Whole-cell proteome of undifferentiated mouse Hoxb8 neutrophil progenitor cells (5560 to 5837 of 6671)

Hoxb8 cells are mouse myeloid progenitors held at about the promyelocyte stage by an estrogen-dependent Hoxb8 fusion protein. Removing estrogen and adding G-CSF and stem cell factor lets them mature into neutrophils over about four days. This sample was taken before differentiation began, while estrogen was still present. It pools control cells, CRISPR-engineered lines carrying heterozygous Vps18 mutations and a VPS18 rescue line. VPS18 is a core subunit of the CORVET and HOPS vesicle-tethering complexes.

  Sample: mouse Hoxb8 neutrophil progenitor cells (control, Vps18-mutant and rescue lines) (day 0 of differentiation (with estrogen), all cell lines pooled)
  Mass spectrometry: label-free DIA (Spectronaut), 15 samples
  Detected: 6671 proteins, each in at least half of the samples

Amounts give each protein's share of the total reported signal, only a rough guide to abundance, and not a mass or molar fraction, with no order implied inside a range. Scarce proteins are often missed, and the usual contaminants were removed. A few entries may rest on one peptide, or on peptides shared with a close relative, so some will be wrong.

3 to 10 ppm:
A630001G21Rik (RIKEN cDNA A630001G21 gene) [Q3UTB2]; Abhd14a (Protein ABHD14A) [Q922Q6]; Acad10 (Acyl-CoA dehydrogenase family member 10) [Q8K370]; Acss2 (Acetyl-coenzyme A synthetase, cytoplasmic) [Q9QXG4]; Acvr1b (Activin receptor type-1B) [Q61271]; Agap1 (Arf-GAP with GTPase, ANK repeat and PH domain-containing protein 1) [Q8BXK8]; Akap8l (A-kinase anchor protein 8-like) [Q9R0L7]; Akirin2 (Akirin-2) [B1AXD8]; Ambra1 (Activating molecule in BECN1-regulated autophagy protein 1) [A2AH22]; Amd2/Amd1 (S-adenosylmethionine decarboxylase proenzyme 2) [D3Z6H8]; Ankrd11 (Ankyrin repeat domain-containing protein 11) [E9Q4F7]; Ap5b1 (AP-5 complex subunit beta-1) [Q3TAP4]; Ap5z1 (AP-5 complex subunit zeta-1) [Q3U829]; Arhgef10l (Rho guanine nucleotide exchange factor 10-like protein) [A2AWP8]; Arl14ep (ARL14 effector protein) [Q8BIX3]; Arl6ip4 (ADP-ribosylation factor-like protein 6-interacting protein 4) [Q9JM93]; Arnt (Aryl hydrocarbon receptor nuclear translocator) [P53762]; Atg13 (Autophagy-related protein 13) [Q91YI1]; Atp13a3 (Polyamine-transporting ATPase 13A3) [Q5XF89]; Atpaf1 (ATP synthase mitochondrial F1 complex assembly factor 1) [Q811I0]; B4galt3 (Beta-1,4-galactosyltransferase 3) [Q91YY2]; B4galt4 (Beta-1,4-galactosyltransferase 4) [Q9JJ04]; Bbs2 (BBSome complex member BBS2) [Q9CWF6]; Bmi1 (Polycomb complex protein BMI-1) [P25916]; Brap (BRCA1-associated protein) [Q99MP8]; Brms1l (Breast cancer metastasis-suppressor 1-like protein) [Q3U1T3]; Btbd9 (BTB/POZ domain-containing protein 9) [Q8C726].
Bub1 (Mitotic checkpoint serine/threonine-protein kinase BUB1) [O08901]; Cab39l (Calcium-binding protein 39-like) [Q9DB16]; Card19 (Caspase recruitment domain-containing protein 19) [Q9D1I2]; Ccdc69 (Coiled-coil domain-containing protein 69) [Q3TCJ8]; Ccdc88c (Protein Daple) [Q6VGS5]; Ccndbp1 (Cyclin-D1-binding protein 1) [Q3TVC7]; Ccpg1 (Cell cycle progression protein 1) [Q640L3]; Cd177 (CD177 antigen) [Q8R2S8]; Cd79b (B-cell antigen receptor complex-associated protein beta chain) [P15530]; Cdk10 (Cyclin-dependent kinase 10) [Q3UMM4]; Cdk5rap2 (CDK5 regulatory subunit-associated protein 2) [Q8K389]; Ceacam1 (CEA-related cell adhesion molecule 1) [Q925P3]; Cenpf (Centromere protein F) [E9Q3P4]; Cep250 (Centrosome-associated protein CEP250) [Q60952]; Cep76 (Centrosomal protein of 76 kDa) [Q0VEJ0]; Chst14 (Carbohydrate sulfotransferase 14) [Q80V53]; Churc1 (Protein Churchill) [Q6DG52]; Ciao3 (Cytosolic iron-sulfur assembly component 3) [Q7TMW6]; Cln3 (Battenin) [Q61124]; Coil (Coilin) [Q5SU73]; Col3a1 (Collagen alpha-1(III) chain) [P08121]; Cox7a2l (Cytochrome c oxidase subunit 7A2-like, mitochondrial) [Q61387]; Cpn1 (Carboxypeptidase N catalytic chain) [Q9JJN5]; Cpped1 (Serine/threonine-protein phosphatase CPPED1) [Q8BFS6]; Csta2 (2010005H15Rik protein) [Q9D8D6]; Cutc (Copper homeostasis protein cutC homolog) [Q9D8X1]; D3Ertd751e (UPF0462 protein C4orf33 homolog) [Q8BGN2].
Dab2 (Disabled homolog 2) [P98078]; Dach1 (Dachshund homolog 1) [Q9QYB2]; Dennd11 (DENN domain-containing protein 11) [Q3UHG7]; Dennd1c (DENN domain-containing protein 1C) [Q8CFK6]; Dennd2d (DENN domain-containing protein 2D) [Q91VV4]; Dennd3 (DENN domain-containing protein 3) [A2RT67]; Dffb (DNA fragmentation factor subunit beta) [O54788]; Dhrs13 (Dehydrogenase/reductase SDR family member 13) [Q5SS80]; Dhx40 (Probable ATP-dependent RNA helicase DHX40) [Q6PE54]; Dhx8 (ATP-dependent RNA helicase DHX8) [A2A4P0]; Dnajb9 (DnaJ homolog subfamily B member 9) [Q9QYI6]; Dnajc21 (DnaJ homolog subfamily C member 21) [E9Q8D0]; Dph6 (Diphthine--ammonia ligase) [Q9CQ28]; Dstyk (Dual serine/threonine and tyrosine protein kinase) [Q6XUX1]; Dusp12 (Dual specificity protein phosphatase 12) [Q9D0T2]; Dusp6 (Dual specificity protein phosphatase 6) [Q9DBB1]; E2f8 (Transcription factor E2F8) [Q58FA4]; Elmsan1 (ELM2 and Myb/SANT-like domain-containing 1) [E9Q2I4]; Eml1 (Echinoderm microtubule-associated protein-like 1) [Q05BC3]; Entpd1 (Ectonucleoside triphosphate diphosphohydrolase 1) [P55772]; Ercc6 (DNA excision repair protein ERCC-6) [F8VPZ5]; Esr1 (Estrogen receptor) [P19785]; Esrra (Steroid hormone receptor ERR1) [O08580]; Fam185a (Protein FAM185A) [Q7TPD2]; Fam193a (Protein FAM193A) [Q8CGI1]; Fbh1 (F-box DNA helicase 1) [Q8K2I9]; Fbxl18 (F-box and leucine-rich repeat protein 18) [E9PYR1].
Fbxo38 (F-box only protein 38) [Q8BMI0]; Ferry3 (FERRY endosomal RAB5 effector complex subunit 3) [Q91YN0]; Fhl1 (Four and a half LIM domains protein 1) [P97447]; Flt3 (Receptor-type tyrosine-protein kinase FLT3) [Q00342]; Ftsj1 (tRNA (cytidine(32)/guanosine(34)-2'-O)-methyltransferase) [Q8CBC7]; Gba2 (Non-lysosomal glucosylceramidase) [Q69ZF3]; Ggact (Gamma-glutamylaminecyclotransferase) [Q923B0]; Glb1l (Beta-galactosidase-1-like protein) [Q8VC60]; Gnb1 (Guanine nucleotide-binding protein G(I)/G(S)/G(T) subunit beta-1) [P62874]; Gsta4 (Glutathione S-transferase A4) [P24472]; Gtf2h5 (General transcription factor IIH subunit 5) [Q8K2X8]; Gtpbp3 (5-taurinomethyluridine-[tRNA] synthase subunit GTPB3, mitochondrial) [Q923K4]; Haspin (Serine/threonine-protein kinase haspin) [Q9Z0R0]; Hdac8 (Histone deacetylase 8) [Q8VH37]; Hemk2 (Methyltransferase HEMK2) [Q6SKR2]; Hps3 (BLOC-2 complex member HPS3) [Q91VB4]; Hs2st1 (Heparan sulfate 2-O-sulfotransferase 1) [Q8R3H7]; Hspb1 (Heat shock protein beta-1) [P14602]; Hyal2 (Hyaluronidase-2) [O35632]; Icam1 (Intercellular adhesion molecule 1) [P13597]; Ift20 (Intraflagellar transport protein 20 homolog) [Q61025]; Igfbp6 (Insulin-like growth factor-binding protein 6) [P47880]; Igsf6 (Immunoglobulin superfamily member 6) [P0C6B7]; Impact (Protein IMPACT) [O55091]; Ing3 (Inhibitor of growth protein 3) [Q8VEK6]; Ing5 (Inhibitor of growth protein 5) [Q9D8Y8]; Ino80b (INO80 complex subunit B) [Q99PT3].
Itga2b (Integrin alpha-IIb) [Q9QUM0]; Itgb3bp (Centromere protein R) [Q9CQ82]; Jak1 (Tyrosine-protein kinase JAK1) [P52332]; Kansl1 (KAT8 regulatory NSL complex subunit 1) [Q80TG1]; Kdm2b (Lysine-specific demethylase 2B) [Q6P1G2]; Kdm6a (Lysine-specific demethylase 6A) [O70546]; Klhl42 (Kelch-like protein 42) [Q8BFQ9]; Klhl6 (Kelch-like protein 6) [Q6V595]; Krtcap2 (Dolichyl-diphosphooligosaccharide--protein glycosyltransferase subunit KCP2) [Q5RL79]; Laptm4a (Lysosomal-associated transmembrane protein 4A) [Q60961]; Larp1b (La ribonucleoprotein domain family, member 1B) [A0A0A6YWC2]; Lrp10 (Low-density lipoprotein receptor-related protein 10) [Q7TQH7]; Lrp8 (Low-density lipoprotein receptor-related protein 8) [Q924X6]; Lrrc25 (Leucine-rich repeat-containing protein 25) [Q8K1T1]; Lsp1 (Lymphocyte-specific protein 1) [P19973]; Madd (MAP kinase-activating death domain protein) [Q80U28]; Maoa (Amine oxidase [flavin-containing] A) [Q64133]; Marf1 (Meiosis regulator and mRNA stability factor 1) [Q8BJ34]; Mat1a (S-adenosylmethionine synthase isoform type-1) [Q91X83]; Mecp2 (Methyl-CpG-binding protein 2) [Q9Z2D6]; Megf9 (Multiple epidermal growth factor-like domains protein 9) [Q8BH27]; Mga (MAX gene-associated protein) [A2AWL7]; Mier3 (Mesoderm induction early response protein 3) [Q3UHF3]; Miga2 (Mitoguardin 2) [Q8BK03]; Mknk1 (MAP kinase-interacting serine/threonine-protein kinase 1) [O08605]; Mlx (Max-like protein X) [O08609]; Mppe1 (Metallophosphoesterase 1) [Q80XL7].
Mrgpra2b (Mas-related G-protein coupled receptor member A2B) [Q91WW4]; Mrm2 (rRNA methyltransferase 2, mitochondrial) [Q9CPY0]; Mrtfa (Myocardin-related transcription factor A) [Q8K4J6]; Msh3 (DNA mismatch repair protein) [A0A087WQ16]; mt-Nd2 (NADH-ubiquinone oxidoreductase chain 2) [P03893]; Mtfmt (Methionyl-tRNA formyltransferase, mitochondrial) [Q9D799]; Mtif2 (Translation initiation factor IF-2, mitochondrial) [Q91YJ5]; Mto1 (5-taurinomethyluridine-[tRNA] synthase subunit MTO1, mitochondrial) [Q923Z3]; Nars2 (Asparaginyl-tRNA synthetase) [Q8BGV0]; Ndufa11 (NADH dehydrogenase [ubiquinone] 1 alpha subcomplex subunit 11) [Q9D8B4]; Nefh (Neurofilament heavy polypeptide) [P19246]; Nek1 (Serine/threonine-protein kinase Nek1) [P51954]; Nf1 (Neurofibromin) [Q04690]; Nfrkb (Nuclear factor related to kappa-B-binding protein) [Q6PIJ4]; Npc1 (NPC intracellular cholesterol transporter 1) [O35604]; Nrip2 (Nuclear receptor-interacting protein 2) [A0A0N4SUN5]; Nsl1 (Kinetochore-associated protein NSL1 homolog) [E9QME3]; Nsmaf (Protein FAN) [O35242]; Nubpl (Iron-sulfur cluster transfer protein NUBPL) [Q9CWD8]; Olfml2b (Olfactomedin-like protein 2B) [Q3V1G4]; Pacs2 (Phosphofurin acidic cluster sorting protein 2) [Q3V3Q7]; Pafah1b3 (Platelet-activating factor acetylhydrolase IB subunit alpha1) [Q61205]; Parl (Presenilin-associated rhomboid-like protein, mitochondrial) [Q5XJY4]; Pdlim1 (PDZ and LIM domain protein 1) [O70400]; Pex1 (Peroxisomal ATPase PEX1) [Q5BL07]; Pex11g (Peroxisomal membrane protein 11C) [Q6P6M5]; Pgghg (Protein-glucosylgalactosylhydroxylysine glucosidase) [Q8BP56].
Phkb (Phosphorylase b kinase regulatory subunit beta) [Q7TSH2]; Phldb3 (Pleckstrin homology-like domain, family B, member 3) [E9QAF4]; Pi16 (Peptidase inhibitor 16) [Q9ET66]; Pigo (GPI ethanolamine phosphate transferase 3) [A2AG36]; Pik3r6 (Phosphoinositide 3-kinase regulatory subunit 6) [Q3U6Q4]; Pitpnc1 (Cytoplasmic phosphatidylinositol transfer protein 1) [Q8K4R4]; Pld4 (5'-3' exonuclease PLD4) [Q8BG07]; Plekhg3 (Pleckstrin homology domain-containing family G member 3) [Q4VAC9]; Prdm10 (PR domain zinc finger protein 10) [Q3UTQ7]; Prkaca (cAMP-dependent protein kinase catalytic subunit alpha) [P05132]; Psen2 (Presenilin-2) [Q61144]; Q5XFZ0 (UPF0711 protein C18orf21 homolog); Q8K039 (Uncharacterized protein KIAA1143 homolog); Q8VE95 (UPF0598 protein C8orf82 homolog); R3hcc1 (R3H and coiled-coil domain-containing protein 1) [Q8BSI6]; Rab11fip1 (Rab11 family-interacting protein 1) [A0A1B0GRJ0]; Rabac1 (Prenylated Rab acceptor protein 1) [Q9Z0S9]; Racgap1 (Rac GTPase-activating protein 1) [Q9WVM1]; Rai1 (Retinoic acid-induced protein 1) [Q61818]; Rap2a (Ras-related protein Rap-2a) [Q80ZJ1]; Rbm15b (Putative RNA-binding protein 15B) [Q6PHZ5]; Rce1 (CAAX prenyl protease 2) [P57791]; Retreg2 (Reticulophagy regulator 2) [Q6NS82]; Retreg3 (Reticulophagy regulator 3) [Q9CQV4]; Retsat (All-trans-retinol 13,14-reductase) [Q64FW2]; Rft1 (Man(5)GlcNAc(2)-PP-dolichol translocation protein RFT1) [Q8C3B8]; Rgcc (Regulator of cell cycle RGCC) [Q9DBX1].
Rictor (Rapamycin-insensitive companion of mTOR) [Q6QI06]; Rigi (Antiviral innate immune response receptor RIG-I) [Q6Q899]; Ripor2 (Rho family-interacting cell polarization regulator 2) [Q80U16]; Rmdn1 (Regulator of microtubule dynamics protein 1) [Q9DCV4]; Rnasel (2-5A-dependent ribonuclease) [Q05921]; Rnf10 (E3 ubiquitin-protein ligase RNF10) [Q3UIW5]; Rnf115 (E3 ubiquitin-protein ligase RNF115) [Q9D0C1]; Rnf14 (E3 ubiquitin-protein ligase RNF14) [Q9JI90]; Rnf214 (RING finger protein 214) [Q8BFU3]; rp9 (Retinitis pigmentosa 9 protein homolog) [P97762]; Rpap2 (Putative RNA polymerase II subunit B1 CTD phosphatase Rpap2) [Q8VC34]; Rpp38 (Ribonuclease P protein subunit p38) [Q80UU2]; Rxrb (Retinoic acid receptor RXR-beta) [P28704]; Scrn3 (Secernin-3) [Q3TMH2]; Senp7 (Sentrin-specific protease 7) [Q8BUH8]; Sgf29 (SAGA-associated factor 29) [Q9DA08]; Sgk3 (Serine/threonine-protein kinase Sgk3) [Q9ERE3]; Sh2d1b (SH2 domain-containing protein 1B) [O35324]; Sh2d3c (SH2 domain-containing protein 3C) [Q9QZS8]; Shkbp1 (SH3KBP1-binding protein 1) [Q6P7W2]; Shq1 (Protein SHQ1 homolog) [Q7TMX5]; Sidt2 (SID1 transmembrane family member 2) [Q8CIF6]; Siglec5 (Sialic acid-binding Ig-like lectin 5) [Q920G3]; Sin3b (Paired amphipathic helix protein Sin3b) [Q62141]; Slbp (Histone RNA hairpin-binding protein) [P97440]; Slc12a6 (Solute carrier family 12 member 6) [Q924N4]; Slc18a2 (Synaptic vesicular amine transporter) [Q8BRU6].
Slc25a32 (Solute carrier family 25 member 32) [Q8BMG8]; Slc7a6os (Probable RNA polymerase II nuclear localization protein SLC7A6OS) [Q7TPE5]; Snapin (SNARE-associated protein Snapin) [Q9Z266]; Sos2 (Son of sevenless homolog 2) [Q02384]; Spdl1 (Protein Spindly) [Q923A2]; Spty2d1 (Protein SPT2 homolog) [Q68FG3]; Ssh2 (Protein phosphatase Slingshot homolog 2) [Q5SW75]; Stat2 (Signal transducer and activator of transcription) [Q9QXJ2]; Stim2 (Stromal interaction molecule 2) [P83093]; Supt20h (Transcription factor SPT20 homolog) [Q7TT00]; Taf1 (Transcription initiation factor TFIID subunit 1) [Q80UV9]; Taf2 (Transcription initiation factor TFIID subunit 2) [Q8C176]; Taf8 (Transcription initiation factor TFIID subunit 8) [Q9EQH4]; Taok2 (Serine/threonine-protein kinase TAO2) [Q6ZQ29]; Tatdn1 (Deoxyribonuclease TATDN1) [Q6P8M1]; Tbc1d2 (TBC1 domain family member 2A) [B1AVH7]; Tcf20 (Transcription factor 20) [Q9EPQ8]; Tdrd3 (Tudor domain-containing protein 3) [Q91W18]; Tent2 (Poly(A) RNA polymerase GLD2) [Q91YI6]; Tent4b (Terminal nucleotidyltransferase 4B) [Q68ED3]; Tfpi (Tissue factor pathway inhibitor) [O54819]; Tgs1 (Trimethylguanosine synthase) [Q923W1]; Tha1 (L-threonine aldolase) [Q6XPS7]; Themis2 (Protein THEMIS2) [Q91YX0]; Thnsl1 (Threonine synthase-like 1) [Q8BH55]; Tinf2 (TERF1-interacting nuclear factor 2) [Q9QXG9]; Tmem175 (Endosomal/lysosomal proton channel TMEM175) [Q9CXY1].
Tmem181a (Transmembrane protein 181A) [A0A338P7C9]; Tmem263 (Transmembrane protein 263) [Q9DAM7]; Tmem68 (DGAT1/2-independent enzyme synthesizing storage lipids) [Q9D850]; Tmf1 (TATA element modulatory factor) [B9EKI3]; Tnfaip2 (Tumor necrosis factor alpha-induced protein 2) [Q61333]; Tnik (Traf2 and NCK-interacting protein kinase) [P83510]; Tom1l2 (TOM1-like protein 2) [Q5SRX1]; Top3a (DNA topoisomerase 3-alpha) [O70157]; Tor4a (Torsin-4A) [Q8BH02]; Trappc6b (Trafficking protein particle complex subunit 6B) [Q9D289]; Trim21 (E3 ubiquitin-protein ligase TRIM21) [Q62191]; Trmt11 (tRNA (guanine(10)-N2)-methyltransferase homolog) [E9QKG3]; Trmu (Mitochondrial tRNA-specific 2-thiouridylase 1) [Q9DAT5]; Trpv2 (Transient receptor potential cation channel subfamily V member 2) [Q9WTR1]; Tspoap1 (Peripheral-type benzodiazepine receptor-associated protein 1) [Q7TNF8]; Txlng (Gamma-taxilin) [Q8BHN1]; Ube2j2 (Ubiquitin-conjugating enzyme E2 J2) [Q6P073]; Uhrf1bp1 (UHRF1 (ICBP90)-binding protein 1) [B2KF50]; Upf3b (UPF3 regulator of nonsense transcripts homolog B (yeast)) [Q3ULL6]; Usp16 (Ubiquitin carboxyl-terminal hydrolase 16) [Q99LG0]; Usp32 (Ubiquitin carboxyl-terminal hydrolase 32) [F8VPZ3]; Usp34 (Ubiquitin carboxyl-terminal hydrolase 34) [Q6ZQ93]; Vma12 (Vacuolar ATPase assembly protein VMA12) [Q5SYH2]; Vps11 (Vacuolar protein sorting-associated protein 11 homolog) [Q91W86]; Wdr13 (WD repeat-containing protein 13) [Q91V09]; Wrap53 (Telomerase Cajal body protein 1) [Q8VC51]; Yaf2 (YY1-associated factor 2) [Q99LW6].
Yeats4 (YEATS domain-containing protein 4) [Q9CR11]; Ythdc2 (3'-5' RNA helicase YTHDC2) [B2RR83]; Zbed3 (Zinc finger BED domain-containing protein 3) [Q9D0L1]; Zbtb34 (Zinc finger and BTB domain-containing 34) [A2ATY4]; Zcchc4 (rRNA N(6)-adenosine-methyltransferase ZCCHC4) [Q8BKW4]; Zer1 (Protein zer-1 homolog) [Q80ZJ6]; Zmym3 (Zinc finger MYM-type protein 3) [Q9JLM4]; Znf131 (Zinc finger protein 131) [Q8K3J5].